# RPA-related protein RADX (RADX) in Homo sapiens

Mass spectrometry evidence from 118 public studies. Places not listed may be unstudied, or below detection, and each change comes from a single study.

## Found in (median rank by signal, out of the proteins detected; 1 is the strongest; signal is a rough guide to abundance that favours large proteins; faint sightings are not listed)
* Expi293F cells; #600 of 3400 (1 study)
* 293T cells; #1900 of 7600 (1 study)
* 293T cells (Homo sapiens with Severe acute respiratory syndrome coronavirus 2); #1900 of 7600 (1 study)
* Huh7 xenograft tumor (Homo sapiens with Mus musculus); #1500 of 4400 (1 study)
* LNCaP-abl cells; #1100 of 1900 (1 study)
* HEK293T cells (Homo sapiens with Severe acute respiratory syndrome coronavirus 2); #2100 of 5200 (1 study)
* THP-1 macrophages (Homo sapiens with Vaccinia virus); #2600 of 7200 (1 study)
* HEK293T cells; #2600 of 6300 (26 studies, middle half 1900 to 3100)
* germinal vesicle oocytes; #2500 of 6000 (1 study)
* Huh7 cells (Homo sapiens with Severe acute respiratory syndrome coronavirus 2); #3100 of 7600 (1 study)
* HEK293 cells; #3000 of 7100 (27 studies, middle half 2400 to 4000)
* HEK293A cells; #2500 of 4400 (1 study)
* QBI-293 cells; #3200 of 7000 (1 study)
* Merkel cell carcinoma xenograft tumor (Homo sapiens with Mus musculus); #4000 of 11000 (1 study)
* T-REx-293 cells; #3400 of 7100 (2 studies, 650 to 6100)
* cerebral organoids; #3200 of 6100 (1 study)
* MOLT-4 cells; #3200 of 6100 (1 study)
* Flp-In T-REx 293 cells; #4000 of 8300 (1 study)
* NCI-H660 cells; #4500 of 9500 (1 study)
* KBM-7 cells; #4300 of 7500 (1 study)
* SNU-C5 cells; #4500 of 8000 (1 study)
* SNU-C5 cells (Homo sapiens with Escherichia coli); #4900 of 9100 (1 study)
* 2-cell embryo; #4000 of 6100 (1 study)
* induced pluripotent stem cells; #4900 of 7700 (1 study)
* prostate cancer cells; #5600 of 9600 (1 study)
* HAP1 cells; #5300 of 8600 (3 studies, 5200 to 5600)
* Flp-In 293 cells; #5200 of 7700 (1 study)
* LS180 cells; #6300 of 11000 (1 study)
* HCT116 cells; #6100 of 9700 (2 studies, 6000 to 6200)
* MM.1S cells; #5800 of 8300 (1 study)
* MDA-MB-468 cells; #6600 of 11000 (1 study)
* iPSC-derived dopaminergic neurons; #6100 of 8800 (1 study)
* SK-MEL-28 cells; #7400 of 11000 (1 study)

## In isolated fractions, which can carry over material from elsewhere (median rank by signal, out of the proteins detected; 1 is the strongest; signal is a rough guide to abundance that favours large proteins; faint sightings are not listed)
* HEK293F cells, nucleus; #220 of 5100 (1 study)
* HEK293 cells, chromatin; #510 of 4500 (1 study)
* HEK293T cells, microsomes; #1500 of 5600 (1 study)

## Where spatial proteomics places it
* nucleus; U2OS cells, Flp-In 293 cells

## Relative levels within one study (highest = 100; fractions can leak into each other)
* A3 cells 100, MOLT-4 cells 75, HPB-ALL cells 74, MOLT-14 cells 64, down to KARPAS-45 cells 11
* HEK293T cells 100, Jurkat cells 19, SK-N-AS cells 16, CAL-33 cells 5
* HEK293T cells 100, HCT116 cells 16, U2OS cells 9, RPE1 cells 8
* HEK293 cells 100, RKO cells 4, U2OS cells 2, Jurkat cells 2, down to LNCaP cells 1
* fractions of blood plasma: whole 100, extracellular vesicles 62

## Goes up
* patient-derived GNS166 glioma stem cells cultured as adherent neural stem cell cultures | 5 µM FRB56 vs untreated | 1.7-fold (n=4)
* human HEK293 cells | MRPS27 knockout vs wild type | 2-fold (n=4)
* human HEK293 cells | MRPS31 knockout vs wild type | 2.3-fold (n=4)
* human HEK293 cells | MFN2 knockout vs wild type | 1.5-fold (n=5)
* human Huh7 hepatoma cells | 10 mM FAC vs untreated | 1.8-fold (n=4)
* H9 human embryonic stem cells differentiating into induced neurons by NGN2 induction | day 1 vs day 0 of neuronal differentiation | 1.5-fold (n=2)
* H9 human embryonic stem cells differentiating into induced neurons by NGN2 induction | day 2 vs day 0 of neuronal differentiation | 1.5-fold (n=2)
* H9 human embryonic stem cells differentiating into induced neurons by NGN2 induction | day 4 vs day 0 of neuronal differentiation | 2-fold (n=2)
* H9 human embryonic stem cells differentiating into induced neurons by NGN2 induction | day 6 vs day 0 of neuronal differentiation | 2.1-fold (n=2); this study has 3 more such comparisons
* human iPSC-derived cells carrying doxycycline-inducible NGN2, cultured feeder-free | day 14 of neuronal induction vs undifferentiated iPSCs | 2.5-fold (n=3)
* human iPSC-derived cortical neurons | HTT antisense oligonucleotide vs non-targeting control antisense oligonucleotide | 6.6-fold (n=5)
* human naive pluripotent stem cells differentiated in 2D culture toward trophectoderm | 2% DMSO vs N2B27 medium without DMSO | 3.6-fold
* human U251 glioblastoma cells under continuous temozolomide treatment | temozolomide for 21 days vs untreated | 2-fold (n=5)

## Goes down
* human A431 epidermoid carcinoma cells | gefitinib (48 h) vs untreated, both with control siRNA | 1.3-fold (n=3)
* human A549-ACE2 cells | SARS-CoV-2 infection (24 h) vs mock | 3.3-fold (n=4)
* cultured human cells | covalent PIN1 inhibitor CL41 vs DMSO | 1.3-fold (n=2)
* embryoid bodies differentiated from human HS980 embryonic stem cells vs human HS980 embryonic stem cells | embryoid body differentiation vs undifferentiated stem cells | 1.5-fold (n=3)
* human Hap1 cells | chloroquine vs untreated | 1.5-fold (n=2)
* human HEK293 cells | BI03058451 (1 µM, 24 h) vs DMSO | 1.3-fold (n=3)
* human HEK293 cells | cycloheximide (100 µg/ml, 24 h) vs DMSO | 1.5-fold (n=3)
* human HEK293 cells | CC-885 (1 µM, 24 h) vs DMSO | 1.4-fold (n=3)
* human HEK293 cells | MFN2-FLAG re-expression vs MFN2 knockout | 1.7-fold (n=5)
* human HEK293 wild-type cells | hypoxia (1% O2, 1 week) vs normoxia (21% O2) | 2.9-fold (n=3)
* human HEK293T cells | chronic heat stress 39 °C for 1 day vs 37 °C, wild type | 1.8-fold (n=3)
* human HEK293T cells | chronic heat stress 39 °C for 4 days vs 37 °C, wild type | 3.8-fold (n=3)
* human HEK293T cells | chronic heat stress 39 °C for 1 day vs 37 °C, Hsp90α knockout | 2.8-fold (n=3)
* human HEK293T cells | chronic heat stress 39 °C for 4 days vs 37 °C, Hsp90α knockout | 2.5-fold (n=3); this study has 2 more such comparisons
* Mel-167 circulating melanoma tumor cell line with doxycycline-inducible CTTN shRNA | doxycycline-induced CTTN knockdown vs uninduced | 3.8-fold (n=3)
* hSYN1::dTomato-positive cells FACS-sorted from telencephalic organoids grown from human H9 dual reporter stem cells | day 120 vs day 40 in hSYN1::dTomato+ neurons | 1.6-fold (n=3)
* human SEM B-cell acute lymphoblastic leukemia cells carrying an auxin-inducible degron on CTCF | CTCF degradation by IAA (24 h) vs untreated | 1.3-fold (n=3)
* human SEM B-cell acute lymphoblastic leukemia cells carrying an auxin-inducible degron on CTCF | CTCF degradation by IAA (48 h) vs untreated | 1.4-fold (n=3)

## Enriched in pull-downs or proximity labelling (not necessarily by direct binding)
* streptavidin pull-downs of biotinylated proteins from human cells with doxycycline-inducible TurboID fusions | RAF1-TurboID vs GFP-TurboID, both in full medium | 2.1-fold (n=3)
* streptavidin pull-downs of biotinylated proteins from human cells with doxycycline-inducible TurboID fusions | RAF1-TurboID vs GFP-TurboID, both serum starved for 20 h | 2.4-fold (n=3)
* streptavidin pull-downs of biotinylated proteins from human cells with doxycycline-inducible TurboID fusions | RAF1 K375M-TurboID vs GFP-TurboID, both in full medium | 3.4-fold (n=3)
* streptavidin pull-downs of biotinylated proteins from human cells with doxycycline-inducible TurboID fusions | RAF1 K375M-TurboID vs GFP-TurboID, both serum starved for 20 h | 3.9-fold (n=3); this study has 4 more such comparisons
* streptavidin BioID pull-downs from human HEK293 T-REx Flp-In cells | BirA*-FTO pull-down vs NLS-BirA* | 6.6-fold (n=4)
* biotinylated RNA oligonucleotide pull-downs from nuclear extract of human HEK293 cells | PTBP1 decoy oligonucleotide pull-down vs scrambled oligonucleotide pull-down | 5.7-fold (n=3)
* anti-FLAG pull-downs from human Flp-In T-REx HEK293 cells inducibly expressing V5-FLAG-tagged GCase or empty vector | wild-type GCase pull-down vs empty vector control | 6.4-fold (n=2)
* anti-FLAG pull-downs from human Flp-In T-REx HEK293 cells inducibly expressing V5-FLAG-tagged GCase or empty vector | E326K GCase pull-down vs empty vector control | 6.1-fold (n=2)
* anti-FLAG pull-downs from human Flp-In T-REx HEK293 cells inducibly expressing V5-FLAG-tagged GCase or empty vector | L444P GCase pull-down vs empty vector control | 6.6-fold (n=2)
* streptavidin pull-downs from human HEK293 cells | EHMT2-BirA*Flag pull-down vs BirA*Flag alone | 9-fold (n=3)
* streptavidin pull-downs from human HEK-293 cells expressing AP-ubiquitin and BirA constructs | BirA-RAD18 vs BirA control, both UV-exposed with biotin | 2.1-fold (n=3)
* pull-downs with recombinant AMP-Rlig1 from lysates of human HEK293 Rlig1-knockout cells vs pull-downs with beads alone from lysates of human HEK293 Rlig1-knockout cells | AMP-Rlig1 pull-down vs bead control, unstressed cells | 6.8-fold (n=3)
* Strep affinity pull-downs from human HEK293T cells | TwinStrep-AMPK alpha1 pull-down vs vector control pull-down | quantified only in AMPK alpha1 bait (n=3)
* anti-GFP pull-downs from human HEK293T cells transiently expressing GFP-fusion proteins | GFP-TRIB3 N-terminal deletion pull-down vs GFP alone | 8.1-fold (n=3)
* anti-GFP pull-downs from human HEK293T cells transiently expressing GFP-fusion proteins | GFP-TRIB2 pull-down vs GFP alone | 3.2-fold (n=3)
* affinity purifications from human HEK293T cells | GMPS pull-down vs control | quantified only in GMPS (n=2)
* Strep/FLAG-tag pull-downs from human HEK293T cells | LCA5 pull-down vs RAF1 control pull-down, in TTC30A/B double knockout cells | 3.1-fold (n=4)
* BioID streptavidin pull-downs from human HEK293T cells | TRMT112-BirA* pull-down vs eGFP-BirA* | 2.4-fold (n=5)
* anti-dsRNA antibody pull-downs from RNase T1-treated human HEK293T cell lysate | K1 anti-dsRNA antibody pull-down vs control, after RNase T1 treatment | quantified only in K1 antibody (n=4)
* anti-FLAG pull-downs from human HEK293T cells | FLAG-USP19 pull-down vs FLAG-MXRA8 pull-down | 2.7-fold (n=4)
* human Group 3 medulloblastoma cells | NDP52 IP vs control IP, both irradiated | 4.2-fold (n=3)
* streptavidin pull-downs of biotinylated proteins from human RKO cells expressing TurboID-TRIM52 vs streptavidin pull-downs of biotinylated proteins from human RKO cells expressing TurboID-EGFP | TurboID-TRIM52 pull-down vs TurboID-EGFP pull-down, both with epoxomicin | quantified only in TRIM52 epoxomicin (n=3)

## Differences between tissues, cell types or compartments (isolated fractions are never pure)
* Homo sapiens HEK293F cells | nuclear fraction vs cytoplasmic fraction | 19-fold higher (n=4)
* human HEK293T cells expressing cleavable epitope-tagged SEC61b | microsomes vs cell lysate | 1.3-fold higher (n=3)
* Homo sapiens | hiPS cells vs HEK293 cells, both carrying inducible KRAB-dCas9 | 35-fold lower (n=3)

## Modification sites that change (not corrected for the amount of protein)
* S39 phosphorylation (Q6NSI4): human D425 medulloblastoma cells | Prostetin (250 nM, 1 h) vs DMSO, both stimulated with bFGF | 1.7-fold lower (n=3)
* S39 phosphorylation (Q6NSI4): human retinal pigment epithelial cells | USP7 inhibitor (2 h) vs untreated | 2-fold higher (n=3)
* S39 phosphorylation (Q6NSI4): human retinal pigment epithelial cells | USP7 inhibitor (4 h) vs untreated | 1.7-fold higher (n=2)
* S39 phosphorylation (Q6NSI4): human retinal pigment epithelial cells | okadaic acid vs untreated | 6.4-fold higher (n=3)